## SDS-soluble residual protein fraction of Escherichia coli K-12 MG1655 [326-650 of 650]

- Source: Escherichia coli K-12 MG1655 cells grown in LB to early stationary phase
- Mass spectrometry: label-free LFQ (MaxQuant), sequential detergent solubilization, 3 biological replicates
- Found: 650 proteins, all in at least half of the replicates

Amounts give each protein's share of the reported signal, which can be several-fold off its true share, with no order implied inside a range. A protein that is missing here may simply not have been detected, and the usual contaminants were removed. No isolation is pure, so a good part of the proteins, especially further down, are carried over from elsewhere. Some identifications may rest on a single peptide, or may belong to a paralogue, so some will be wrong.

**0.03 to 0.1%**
actP; clpB; cydC; dnaA; dtpA; dxs; evgS; exbD; fadL; gadA; gadE; infC; kup; lldD; lolD; lptF; lpxL; nlpD; nlpI; pdeK; pitA; prc; rseP; slt; ssb; tdcE; tdcF; tolR; wbbJ; yaeH.
ybjQ; yeaY; ynfF; yrfF.

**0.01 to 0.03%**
aceA; amiA; amiD; ampE; ansB; arcB; artP; asmA; barA; cadC; carB; ccmE; ccmH; clcA; cobS; cra; crl; csrD; cycA; cydD; D8B36_06430; dacA; dcuS; deaD.
degS; der; dgkA; digH; dppD; dppF; envC; envZ; eptC; erfK; ettA; fabG; fdnG; fetB; fliC; frdC; ftsA; ftsY; gapA; gcd; glmM; glnQ; glpB; gntU.
grcA; hemH; hemL; hflD; hfq; hns; hsdM; htpX; htrL; lapB; lipA; lolC; lpoA; lpoB; lptM; lpxT; lrp; lysP; mdoG; mdtA; mglA; mlc; mltC; mltG.
mscM; mscS; mukB; murG; nanT; narK; narX; nfrA; nlpE; nuoJ; nusA; nusG; ompF; ompR; oppB; parC; parE; pdeA; pgpC; pheP; pmbA; polA; proB; prs.
pstB; ptsI; ptsP; putP; pykA; radA; rbbA; rbfA; relA; rlpA; rnr; rplI; rplR; rplW; rpmE; rssA; sapD; sapF; sdhC; speA; srmB; tatA; tdcG; thrS.
tolA; tonB; tyrR; uacR; ubiB; udk; uspG; uvrY; waaF; waaJ; wecA; wecG; yagU; ybaL; ybbO; ybdG; ybeZ; ybhA; ybjL; ybjX; ycbZ; yccF; yciO; ycjF.
ydbH; ydjY; yejM; yfgG; yhfK; yhjD; ylaC; yqeG; yrbL.

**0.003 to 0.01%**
acnA; acnB; add; alaA; arcA; asnA; basS; bfr; cadA; creC; csiE; cvrA; cysZ; dgcQ; dhaM; dmlR; dnaB; dsdX; fadI; fadJ.
feoB; fhuC; fruK; ftsB; ftsK; galF; glcF; glf; guaB; helD; hexR; hldD; hprS; hslO; htpG; hyaB; hypE; ispG; JW5951/JW5936/JW5935/…; kdpD.
kefC; lhgD; loiP; lptA; lptC; lpxK; malM; malQ; malX; mcrB; mdtK; metK; metN; mlaB; mlaF; moaB; mraY; mrcA; murJ; nagC.
narZ; nrdB; nuoE; obgE; oppC; paeA; patD; pcnB; phoQ; phoU; pliG; pqqU; psiF; pyrG; rapA; rlmN; rmf; sbmA; secE; sthA.
suhB; tatE; tcyN; tsaD; typA; ubiE; uvrA; waaZ; xseA; ybbP; ybeL; ybhF; ycaC; yccS; ychF; yeaG; yebE; yegR; yfgM; yfhG.
yhaM; yhdP; yibQ; yigA; yjcE; yjjU; ynfE; ynhG; yraR; zipA; zraP.

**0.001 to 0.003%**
amiC; argP; dld; dlsT; dnaE; dnaX; fbp; fimD; focA; fruB; guaA; hyaA; hypB; ihfB; murA; mutL; narP; nuoL; pheS.
ppsR; pta; ubiC; yehX; yfeY; yheS; ypfJ; ytjB.